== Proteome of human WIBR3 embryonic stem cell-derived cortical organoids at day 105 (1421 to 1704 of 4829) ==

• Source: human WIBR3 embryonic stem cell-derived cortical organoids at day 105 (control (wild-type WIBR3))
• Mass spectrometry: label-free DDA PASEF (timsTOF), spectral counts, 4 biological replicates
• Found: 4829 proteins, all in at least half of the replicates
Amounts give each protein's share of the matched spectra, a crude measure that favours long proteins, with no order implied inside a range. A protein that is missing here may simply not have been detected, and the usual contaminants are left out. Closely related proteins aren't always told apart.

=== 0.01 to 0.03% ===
• AASDHPPT – L-aminoadipate-semialdehyde dehydrogenase-phosphopantetheinyl transferase [Q9NRN7]
• ABHD16A – Phosphatidylserine lipase ABHD16A [O95870]
• ACAD8 – Isobutyryl-CoA dehydrogenase, mitochondrial [Q9UKU7]
• ACAD9 – Complex I assembly factor ACAD9, mitochondrial [Q9H845]
• ACADSB – Short/branched chain specific acyl-CoA dehydrogenase, mitochondrial [P45954]
• ACSL3 – Fatty acid CoA ligase Acsl3 [O95573]
• ACTL6B – Actin-like protein 6B [O94805]
• ACTR10 – Actin-related protein 10 [Q9NZ32]
• ADI1 – Acireductone dioxygenase [Q9BV57]
• AK2 – Adenylate kinase 2, mitochondrial [P54819]
• AKAP13 – A-kinase anchor protein 13 [Q12802]
• ALCAM – CD166 antigen [Q13740]
• ALDH4A1 – Delta-1-pyrroline-5-carboxylate dehydrogenase, mitochondrial [P30038]
• APC – Adenomatous polyposis coli protein [P25054]
• APRT – Adenine phosphoribosyltransferase [P07741]
• ARHGAP21 – Rho GTPase-activating protein 21 [Q5T5U3]
• ARL3 – ADP-ribosylation factor-like protein 3 [P36405]
• ARL6IP5 – PRA1 family protein 3 [O75915]
• ARMC10 – Armadillo repeat-containing protein 10 [Q8N2F6]
• ARPC5 – Actin-related protein 2/3 complex subunit 5 [O15511]
• ASMTL – Probable bifunctional dTTP/UTP pyrophosphatase/methyltransferase protein [O95671]
• ATG3 – Ubiquitin-like-conjugating enzyme ATG3 [Q9NT62]
• ATP1B3 – Sodium/potassium-transporting ATPase subunit beta-3 [P54709]
• ATP6AP2 – Renin receptor [O75787]
• ATP6V0D1 – V-type proton ATPase subunit d 1 [P61421]
• ATP6V1D – V-type proton ATPase subunit D [Q9Y5K8]
• BAIAP2 – BAR/IMD domain-containing adapter protein 2 [Q9UQB8]
• BCAN – Brevican core protein [Q96GW7]
• BLVRB – Flavin reductase (NADPH) [P30043]
• BPNT1 – 3'(2'),5'-bisphosphate nucleotidase 1 [O95861]
• BROX – BRO1 domain-containing protein BROX [Q5VW32]
• BRSK1 – Serine/threonine-protein kinase BRSK1 [Q8TDC3]
• BZW1 – eIF5-mimic protein 2 [Q7L1Q6]
• CAPNS1 – Calpain small subunit 1 [P04632]
• CCDC47 – PAT complex subunit CCDC47 [Q96A33]
• CDK1 – Cyclin-dependent kinase 1 [P06493]
• CDS2 – Phosphatidate cytidylyltransferase 2 [O95674]
• CELF1 – CUGBP Elav-like family member 1 [Q92879]
• CETN2 – Centrin-2 [P41208]
• CHCHD3 – MICOS complex subunit MIC19 [Q9NX63]
• CHCHD6 – MICOS complex subunit MIC25 [Q9BRQ6]
• CHORDC1 – Cysteine and histidine-rich domain-containing protein 1 [Q9UHD1]
• CIAPIN1 – Anamorsin [Q6FI81]
• CLGN – Calmegin [O14967]
• CNPY2 – Protein canopy homolog 2 [Q9Y2B0]
• COX6C – Cytochrome c oxidase subunit 6C [P09669]
• CPSF3 – Cleavage and polyadenylation specificity factor subunit 3 [Q9UKF6]
• CPSF7 – Cleavage and polyadenylation specificity factor subunit 7 [Q8N684]
• CSNK1A1 – Casein kinase I isoform alpha [P48729]
• CSNK2A2 – Casein kinase II subunit alpha' [P19784]
• CSTF2 – Cleavage stimulation factor subunit 2 [P33240]
• CYRIA – CYFIP-related Rac1 interactor A [Q9H0Q0]
• DARS2 – Aspartate--tRNA ligase, mitochondrial [Q6PI48]
• DCPS – m7GpppX diphosphatase [Q96C86]
• DDX18 – ATP-dependent RNA helicase DDX18 [Q9NVP1]
• DDX23 – Probable ATP-dependent RNA helicase DDX23 [Q9BUQ8]
• DES – Desmin [P17661]
• DHRS7 – Dehydrogenase/reductase SDR family member 7 [Q9Y394]
• DIABLO – Diablo IAP-binding mitochondrial protein [Q9NR28]
• DIAPH1 – Protein diaphanous homolog 1 [O60610]
• DNAJC3 – DnaJ homolog subfamily C member 3 [Q13217]
• DNAJC7 – DnaJ homolog subfamily C member 7 [Q99615]
• DNPEP – Aspartyl aminopeptidase [Q9ULA0]
• DOCK1 – Dedicator of cytokinesis protein 1 [Q14185]
• DPP6 – A-type potassium channel modulatory protein DPP6 [P42658]
• DRG1 – Developmentally-regulated GTP-binding protein 1 [Q9Y295]
• ECI1 – Enoyl-CoA delta isomerase 1, mitochondrial [P42126]
• EDIL3 – EGF-like repeat and discoidin I-like domain-containing protein 3 [O43854]
• EIF2B1 – Translation initiation factor eIF2B subunit alpha [Q14232]
• EIF2B4 – Translation initiation factor eIF2B subunit delta [Q9UI10]
• EIF3G – Eukaryotic translation initiation factor 3 subunit G [O75821]
• EIF3M – Eukaryotic translation initiation factor 3 subunit M [Q7L2H7]
• EIF4E – Eukaryotic translation initiation factor 4E [P06730]
• EIF4G3 – Eukaryotic translation initiation factor 4 gamma 3 [O43432]
• ERGIC1 – Endoplasmic reticulum-Golgi intermediate compartment protein 1 [Q969X5]
• ERH – Enhancer of rudimentary homolog [P84090]
• ERLEC1 – Endoplasmic reticulum lectin 1 [Q96DZ1]
• EXOC1 – Exocyst complex component 1 [Q9NV70]
• FDFT1 – Squalene synthase [P37268]
• GALM – Galactose mutarotase [Q96C23]
• GALNT2 – Polypeptide N-acetylgalactosaminyltransferase 2 [Q10471]
• GBE1 – 1,4-alpha-glucan-branching enzyme [Q04446]
• GDPD1 – Lysophospholipase D GDPD1 [Q8N9F7]
• GLG1 – Golgi apparatus protein 1 [Q92896]
• GLO1 – Lactoylglutathione lyase [Q04760]
• GLRX3 – Glutaredoxin-3 [O76003]
• GNA11 – Guanine nucleotide-binding protein subunit alpha-11 [P29992]
• GORASP2 – Golgi reassembly-stacking protein 2 [Q9H8Y8]
• GSPT1 – Eukaryotic peptide chain release factor GTP-binding subunit ERF3A [P15170]
• H6PD – GDH/6PGL endoplasmic bifunctional protein [O95479]
• HBS1L – HBS1-like protein [Q9Y450]
• HDHD5 – Haloacid dehalogenase-like hydrolase domain-containing 5 [Q9BXW7]
• HEBP2 – Heme-binding protein 2 [Q9Y5Z4]
• HIP1 – Huntingtin-interacting protein 1 [O00291]
• HMOX2 – Heme oxygenase 2 [P30519]
• HNRNPH2 – Heterogeneous nuclear ribonucleoprotein H2 [P55795]
• HPRT1 – Hypoxanthine-guanine phosphoribosyltransferase [P00492]
• HRAS – GTPase HRas [P01112]
• HSDL2 – Hydroxysteroid dehydrogenase-like protein 2 [Q6YN16]
• HSPA13 – Heat shock 70 kDa protein 13 [P48723]
• HTATSF1 – 17S U2 SnRNP complex component HTATSF1 [O43719]
• IDH3A – Isocitrate dehydrogenase [NAD] subunit alpha, mitochondrial [P50213]
• IGBP1 – Immunoglobulin-binding protein 1 [P78318]
• ILVBL – 2-hydroxyacyl-CoA lyase 2 [A1L0T0]
• INPPL1 – Phosphatidylinositol 3,4,5-trisphosphate 5-phosphatase 2 [O15357]
• IRF2BPL – Probable E3 ubiquitin-protein ligase IRF2BPL [Q9H1B7]
• ITPR2 – Inositol 1,4,5-trisphosphate-gated calcium channel ITPR2 [Q14571]
• IVD – Isovaleryl-CoA dehydrogenase, mitochondrial [P26440]
• KIDINS220 – Kinase D-interacting substrate of 220 kDa [Q9ULH0]
• KIF3A – Kinesin-like protein KIF3A [Q9Y496]
• KIFAP3 – Kinesin-associated protein 3 [Q92845]
• LAMB2 – Laminin subunit beta-2 [P55268]
• LBR – Delta(14)-sterol reductase LBR [Q14739]
• LNPK – Endoplasmic reticulum junction formation protein lunapark [Q9C0E8]
• LRBA – Lipopolysaccharide-responsive and beige-like anchor protein [P50851]
• LSM4 – U6 snRNA-associated Sm-like protein LSm4 [Q9Y4Z0]
• LUC7L2 – Putative RNA-binding protein Luc7-like 2 [Q9Y383]
• LZIC – Protein LZIC [Q8WZA0]
• MANF – Mesencephalic astrocyte-derived neurotrophic factor [P55145]
• MAPK8IP3 – C-Jun-amino-terminal kinase-interacting protein 3 [Q9UPT6]
• MAPRE2 – Microtubule-associated protein RP/EB family member 2 [Q15555]
• MAPRE3 – Microtubule-associated protein RP/EB family member 3 [Q9UPY8]
• MCAM – Cell surface glycoprotein MUC18 [P43121]
• MLEC – Malectin [Q14165]
• MRE11 – Double-strand break repair protein MRE11 [P49959]
• MRPS22 – Small ribosomal subunit protein mS22 [P82650]
• MSRA – Mitochondrial peptide methionine sulfoxide reductase [Q9UJ68]
• MTR – Methionine synthase [Q99707]
• MTREX – Exosome RNA helicase MTR4 [P42285]
• NAPG – Gamma-soluble NSF attachment protein [Q99747]
• NAT10 – RNA cytidine acetyltransferase [Q9H0A0]
• NCBP1 – Nuclear cap-binding protein subunit 1 [Q09161]
• NCOA5 – Nuclear receptor coactivator 5 [Q9HCD5]
• NCSTN – Nicastrin [Q92542]
• NDUFA9 – NADH dehydrogenase [ubiquinone] 1 alpha subcomplex subunit 9, mitochondrial [Q16795]
• NEBL – Nebulette [O76041]
• NELFB – Negative elongation factor B [Q8WX92]
• NIPSNAP3A – Protein NipSnap homolog 3A [Q9UFN0]
• NIT1 – Deaminated glutathione amidase [Q86X76]
• NIT2 – Omega-amidase NIT2 [Q9NQR4]
• NMT1 – Glycylpeptide N-tetradecanoyltransferase 1 [P30419]
• NOVA2 – RNA-binding protein Nova-2 [Q9UNW9]
• NRBP1 – Nuclear receptor-binding protein [Q9UHY1]
• NT5C2 – Cytosolic purine 5'-nucleotidase [P49902]
• NUCKS1 – Nuclear ubiquitous casein and cyclin-dependent kinase substrate 1 [Q9H1E3]
• NUDCD3 – NudC domain-containing protein 3 [Q8IVD9]
• NUDT5 – ADP-sugar pyrophosphatase [Q9UKK9]
• NUP210 – Nuclear pore membrane glycoprotein 210 [Q8TEM1]
• NUP50 – Nuclear pore complex protein Nup50 [Q9UKX7]
• NUTF2 – Nuclear transport factor 2 [P61970]
• OTUB1 – Ubiquitin thioesterase OTUB1 [Q96FW1]
• OXR1 – Oxidation resistance protein 1 [Q8N573]
• OXSR1 – Serine/threonine-protein kinase OSR1 [O95747]
• PABPC4 – Polyadenylate-binding protein 4 [Q13310]
• PABPN1 – Polyadenylate-binding protein 2 [Q86U42]
• PACSIN2 – Protein kinase C and casein kinase substrate in neurons protein 2 [Q9UNF0]
• PAPSS1 – Bifunctional 3'-phosphoadenosine 5'-phosphosulfate synthase 1 [O43252]
• PBRM1 – Protein polybromo-1 [Q86U86]
• PCBP2 – Poly(rC)-binding protein 2 [Q15366]
• PCNA – Proliferating cell nuclear antigen [P12004]
• PDHX – Pyruvate dehydrogenase protein X component, mitochondrial [O00330]
• PDXP – Chronophin [Q96GD0]
• PEPD – Xaa-Pro dipeptidase [P12955]
• PEX5 – Peroxisomal targeting signal 1 receptor [P50542]
• PFDN5 – Prefoldin subunit 5 [Q99471]
• PGRMC2 – Membrane-associated progesterone receptor component 2 [O15173]
• PHIP – PH-interacting protein [Q8WWQ0]
• PIGS – GPI-anchor transamidase component PIGS [Q96S52]
• PIN1 – Peptidyl-prolyl cis-trans isomerase NIMA-interacting 1 [Q13526]
• PITHD1 – PITH domain-containing protein 1 [Q9GZP4]
• PITRM1 – Presequence protease, mitochondrial [Q5JRX3]
• PLCD1 – 1-phosphatidylinositol 4,5-bisphosphate phosphodiesterase delta-1 [P51178]
• PLD3 – 5'-3' exonuclease PLD3 [Q8IV08]
• PLRG1 – Pleiotropic regulator 1 [O43660]
• POLDIP3 – Polymerase delta-interacting protein 3 [Q9BY77]
• PPCS – Phosphopantothenate--cysteine ligase [Q9HAB8]
• PPIL3 – Peptidyl-prolyl cis-trans isomerase-like 3 [Q9H2H8]
• PPP1R2 – Protein phosphatase inhibitor 2 [P41236]
• PPP1R8 – Nuclear inhibitor of protein phosphatase 1 [Q12972]
• PPP2CB – Serine/threonine-protein phosphatase 2A catalytic subunit beta isoform [P62714]
• PRDX3 – Thioredoxin-dependent peroxide reductase, mitochondrial [P30048]
• PRDX4 – Peroxiredoxin-4 [Q13162]
• PRKAG1 – 5'-AMP-activated protein kinase subunit gamma-1 [P54619]
• PRKAR2B – cAMP-dependent protein kinase type II-beta regulatory subunit [P31323]
• PSMA6 – Proteasome subunit alpha type-6 [P60900]
• PSPH – Phosphoserine phosphatase [P78330]
• PTPN1 – Tyrosine-protein phosphatase non-receptor type 1 [P18031]
• PURB – Transcriptional regulator protein Pur-beta [Q96QR8]
• PYGM – Glycogen phosphorylase, muscle form [P11217]
• RAB21 – Ras-related protein Rab-21 [Q9UL25]
• RAB35 – Ras-related protein Rab-35 [Q15286]
• RAB8B – Ras-related protein Rab-8B [Q92930]
• RAB9A – Ras-related protein Rab-9A [P51151]
• RAE1 – mRNA export factor RAE1 [P78406]
• RANBP1 – Ran-specific GTPase-activating protein [P43487]
• RANBP3 – Ran-binding protein 3 [Q9H6Z4]
• RAP1B – Ras-related protein Rap-1b [P61224]
• RASA1 – Ras GTPase-activating protein 1 [P20936]
• RBM26 – RNA-binding protein 26 [Q5T8P6]
• RBM39 – RNA-binding protein 39 [Q14498]
• RBM8A – RNA-binding protein 8A [Q9Y5S9]
• RCC1 – Regulator of chromosome condensation [P18754]
• RFTN1 – Raftlin [Q14699]
• RHPN2 – Rhophilin-2 [Q8IUC4]
• RNMT – mRNA cap guanine-N(7) methyltransferase [O43148]
• RP2 – Protein XRP2 [O75695]
• RPL18A – Large ribosomal subunit protein eL20 [Q02543]
• RPL23 – Large ribosomal subunit protein uL14 [P62829]
• RPL35 – Large ribosomal subunit protein uL29 [P42766]
• RPL8 – Large ribosomal subunit protein uL2 [P62917]
• RPS10 – Small ribosomal subunit protein eS10 [P46783]
• RPS20 – Small ribosomal subunit protein uS10 [P60866]
• RPS8 – Small ribosomal subunit protein eS8 [P62241]
• RRM1 – Ribonucleoside-diphosphate reductase large subunit [P23921]
• RTF1 – RNA polymerase-associated protein RTF1 homolog [Q92541]
• SAFB2 – Scaffold attachment factor B2 [Q14151]
• SBDS – Ribosome maturation protein SBDS [Q9Y3A5]
• SDCBP – Syntenin-1 [O00560]
• SEC13 – Protein SEC13 homolog [P55735]
• SEPHS1 – Selenide, water dikinase 1 [P49903]
• SF1 – Splicing factor 1 [Q15637]
• SF3A2 – Splicing factor 3A subunit 2 [Q15428]
• SGSH – N-sulphoglucosamine sulphohydrolase [P51688]
• SLC16A1 – Monocarboxylate transporter 1 [P53985]
• SLC25A1 – Tricarboxylate transport protein, mitochondrial [P53007]
• SLC27A4 – Long-chain fatty acid transport protein 4 [Q6P1M0]
• SLC2A1 – Solute carrier family 2, facilitated glucose transporter member 1 [P11166]
• SLC44A2 – Choline transporter-like protein 2 [Q8IWA5]
• SMARCB1 – SWI/SNF-related matrix-associated actin-dependent regulator of chromatin subfamily B member 1 [Q12824]
• SMARCD1 – SWI/SNF-related matrix-associated actin-dependent regulator of chromatin subfamily D member 1 [Q96GM5]
• SNRPB – Small nuclear ribonucleoprotein-associated proteins B and B' [P14678]
• SNRPD1 – Small nuclear ribonucleoprotein Sm D1 [P62314]
• SOD2 – Superoxide dismutase [Mn], mitochondrial [P04179]
• SPCS2 – Signal peptidase complex subunit 2 [Q15005]
• SPIN1 – Spindlin-1 [Q9Y657]
• SRCIN1 – SRC kinase signaling inhibitor 1 [Q9C0H9]
• SRM – Spermidine synthase [P19623]
• SRR – Serine racemase [Q9GZT4]
• SSR4 – Translocon-associated protein subunit delta [P51571]
• STX1A – Syntaxin-1A [Q16623]
• STX7 – Syntaxin-7 [O15400]
• STXBP3 – Syntaxin-binding protein 3 [O00186]
• SURF4 – Surfeit locus protein 4 [O15260]
• SYMPK – Symplekin [Q92797]
• TBC1D13 – TBC1 domain family member 13 [Q9NVG8]
• TBC1D15 – TBC1 domain family member 15 [Q8TC07]
• TBC1D17 – TBC1 domain family member 17 [Q9HA65]
• TBL1XR1 – F-box-like/WD repeat-containing protein TBL1XR1 [Q9BZK7]
• TECR – Very-long-chain enoyl-CoA reductase [Q9NZ01]
• TERF2IP – Telomeric repeat-binding factor 2-interacting protein 1 [Q9NYB0]
• TFCP2 – Alpha-globin transcription factor CP2 [Q12800]
• TKFC – Triokinase/FMN cyclase [Q3LXA3]
• TMOD2 – Tropomodulin-2 [Q9NZR1]
• TMX1 – Thioredoxin-related transmembrane protein 1 [Q9H3N1]
• TNPO2 – Transportin-2 [O14787]
• TOM1 – Target of Myb1 membrane trafficking protein [O60784]
• TPPP – Tubulin polymerization-promoting protein [O94811]
• TSC2 – Tuberin [P49815]
• TTC1 – Tetratricopeptide repeat protein 1 [Q99614]
• UBE2K – Ubiquitin-conjugating enzyme E2 K [P61086]
• UBE2L3 – Ubiquitin-conjugating enzyme E2 L3 [P68036]
• UBE2V2 – Ubiquitin-conjugating enzyme E2 variant 2 [Q15819]
• UBE4A – Ubiquitin conjugation factor E4 A [Q14139]
• UBQLN1 – Ubiquilin-1 [Q9UMX0]
• UBQLN4 – Ubiquilin-4 [Q9NRR5]
• UBXN4 – UBX domain-containing protein 4 [Q92575]
• USP10 – Ubiquitin carboxyl-terminal hydrolase 10 [Q14694]
• USP39 – Ubiquitin carboxyl-terminal hydrolase 39 [Q53GS9]
• VANGL2 – Vang-like protein 2 [Q9ULK5]
• VCAN – Versican core protein [P13611]
• VCPIP1 – Deubiquitinating protein VCPIP1 [Q96JH7]
• VPS13A – Intermembrane lipid transfer protein VPS13A [Q96RL7]
• VPS18 – Vacuolar protein sorting-associated protein 18 homolog [Q9P253]
• VPS4B – Vacuolar protein sorting-associated protein 4B [O75351]
• VPS51 – Vacuolar protein sorting-associated protein 51 homolog [Q9UID3]
• WDR11 – WD repeat-containing protein 11 [Q9BZH6]
• WDR12 – Ribosome biogenesis protein WDR12 [Q9GZL7]
• WDR5 – WD repeat-containing protein 5 [P61964]
• WDR7 – WD repeat-containing protein 7 [Q9Y4E6]
• WLS – Protein wntless homolog [Q5T9L3]
• YKT6 – Synaptobrevin homolog YKT6 [O15498]
• ZC2HC1A – Zinc finger C2HC domain-containing protein 1A [Q96GY0]
• ZMPSTE24 – CAAX prenyl protease 1 homolog [O75844]
• ZNF326 – DBIRD complex subunit ZNF326 [Q5BKZ1]